**Human Huh7 hepatoma cells treated with 1 mM iron plus trace copper versus untreated**

Huh7 human hepatoma cells were exposed for 24 hours to 1 mM ferric ammonium citrate supplemented with 0.3 µM copper and compared with untreated cells. The copper amount alone is harmless, and the treatment tests whether trace copper alters how liver cells cope with excess iron.

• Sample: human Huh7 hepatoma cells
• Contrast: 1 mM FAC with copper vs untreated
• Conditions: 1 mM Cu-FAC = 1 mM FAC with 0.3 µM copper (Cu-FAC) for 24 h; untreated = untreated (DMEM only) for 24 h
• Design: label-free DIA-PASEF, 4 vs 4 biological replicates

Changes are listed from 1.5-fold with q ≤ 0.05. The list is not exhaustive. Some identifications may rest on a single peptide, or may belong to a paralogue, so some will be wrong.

Of 9765 proteins compared, 120 were higher and 22 lower in “1 mM Cu-FAC” than in “untreated”.

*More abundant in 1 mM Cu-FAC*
symbol,factor,same_direction_in
CXCR4,3.5-fold,4/4
AREG,3.4-fold,4/4
FTH1,3.4-fold,4/4
SLC40A1,3.3-fold,4/4
FTL,3.2-fold,4/4
NCOA4,3.1-fold,4/4
NDFIP1,2.8-fold,4/4
ZBTB32,2.6-fold,4/4
LRP10,2.6-fold,4/4
LGR5,2.6-fold,4/4
TMEM59,2.6-fold,4/4
GDF15,2.4-fold,4/4
LAPTM4A,2.4-fold,4/4
APLP2,2.3-fold,4/4
ITM2C,2.2-fold,4/4
NDFIP2,2.2-fold,4/4
TNFRSF21,2.2-fold,4/4
SERPINE1,2.2-fold,4/4
APP,2.1-fold,4/4
BGN,2.1-fold,4/4
SPRY1,2.1-fold,4/4
ITGB8,2.1-fold,4/4
NRP2,2.1-fold,4/4
NPDC1,2.1-fold,4/4
FGF19,2-fold,4/4
ITM2B,2-fold,4/4
IL32,2-fold,4/4
TNFRSF10B,2-fold,4/4
GJC1,2-fold,4/4
SDC4,2-fold,4/4
GJA1,2-fold,4/4
HGFAC,2-fold,4/4
TGFBR3,2-fold,4/4
NTS,1.9-fold,4/4
CRIM1,1.9-fold,4/4
RNF24,1.9-fold,4/4
LECT2,1.9-fold,4/4
ARRDC3,1.9-fold,4/4
TMEM127,1.9-fold,4/4
TMEM248,1.9-fold,4/4
RYK,1.9-fold,4/4
ZNRF3,1.9-fold,4/4
TGFBR2,1.9-fold,4/4
LRIG1,1.9-fold,4/4
SYT11,1.9-fold,4/4
LRIG3,1.8-fold,4/4
UBL3,1.8-fold,4/4
RNF19A,1.8-fold,4/4
F2RL1,1.8-fold,4/4
IFITM3,1.8-fold,4/4
OSMR,1.8-fold,4/4
CLEC3B,1.8-fold,4/4
FGFR4,1.8-fold,4/4
LTBP1,1.8-fold,4/4
BMPR1A,1.8-fold,4/4
MANSC1,1.8-fold,4/4
LRP11,1.7-fold,4/4
UGCG,1.7-fold,4/4
ACVR2B,1.7-fold,4/4
PCDHB5,1.7-fold,4/4
ZDHHC9,1.7-fold,4/4
MICB,1.7-fold,4/4
SPRY2,1.7-fold,4/4
MFGE8,1.7-fold,4/4
INHBE,1.7-fold,4/4
BRI3,1.7-fold,4/4
DGCR2,1.7-fold,4/4
TIMP3,1.7-fold,4/4
FZD5,1.7-fold,4/4
ZBED3,1.7-fold,3/3
MPZL3,1.7-fold,4/4
RNF149,1.7-fold,4/4
IL10RB,1.7-fold,4/4
GPC3,1.7-fold,4/4
LAMTOR3,1.7-fold,4/4
CLSTN3,1.7-fold,4/4
TMEM132A,1.7-fold,4/4
SPP1,1.6-fold,4/4
LRRN1,1.6-fold,4/4
TNFRSF10D,1.6-fold,4/4
SQSTM1,1.6-fold,4/4
LGR4,1.6-fold,4/4
LDLR,1.6-fold,4/4
IFNGR1,1.6-fold,4/4
SLC43A2,1.6-fold,4/4
CLDN12,1.6-fold,4/4
ACVR2A,1.6-fold,4/4
NBR1,1.6-fold,4/4
TGFBR1,1.6-fold,4/4
PLLP,1.6-fold,4/4
TAX1BP1,1.6-fold,4/4
NHLRC1,1.6-fold,4/4
RNF11,1.6-fold,4/4
NOTCH2,1.6-fold,4/4
SGCE,1.6-fold,4/4
OXTR,1.6-fold,4/4
SLC38A2,1.6-fold,4/4
PTGER4,1.6-fold,4/4
SLC7A11,1.6-fold,4/4
PCOLCE2,1.6-fold,4/4
MYRF,1.5-fold,4/4
PSAP,1.5-fold,4/4
TNFRSF1A,1.5-fold,4/4
IL13RA1,1.5-fold,4/4
EVA1B,1.5-fold,4/4
NUDT4,1.5-fold,4/4
SPRY4,1.5-fold,4/4
FAT1,1.5-fold,4/4
NPNT,1.5-fold,4/4
AKR1C2,1.5-fold,4/4
BIN2,1.5-fold,4/4
SNN,1.5-fold,4/4
ITPRIPL2,1.5-fold,4/4
RND1,1.5-fold,4/4
OSGIN1,1.5-fold,4/4
SLC6A19,1.5-fold,4/4
GCNT3,1.5-fold,4/4
SPARC,1.5-fold,4/4
ADIPOR1,1.5-fold,4/4

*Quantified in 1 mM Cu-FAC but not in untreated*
symbol,replicates_detected
SEMA3C,4/4

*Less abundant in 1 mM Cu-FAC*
symbol,factor,same_direction_in
SCGB1A1,3.6-fold,4/4
CFB,2.5-fold,4/4
IREB2,2.4-fold,4/4
SERPINA3,2.1-fold,4/4
TBX2,2-fold,4/4
TUBA8,1.9-fold,4/4
DGKK,1.9-fold,4/4
CRYBG1,1.9-fold,4/4
SKI,1.8-fold,4/4
PPARD,1.8-fold,3/3
PTTG1IP,1.8-fold,4/4
TCF4,1.8-fold,4/4
TBC1D30,1.8-fold,3/3
CNBP,1.7-fold,4/4
ID1,1.6-fold,4/4
ZNF670,1.6-fold,4/4
UNC5B,1.6-fold,4/4
HSPA6,1.5-fold,4/4
LCN2,1.5-fold,3/3
CHST3,1.5-fold,4/4
COX17,1.5-fold,4/4
PIPOX,1.5-fold,4/4

The changes closely resemble those produced by iron alone: ferritin chains, ferroportin and NCOA4 rise and IREB2 falls. Copper at this low dose therefore adds little to the iron-driven response.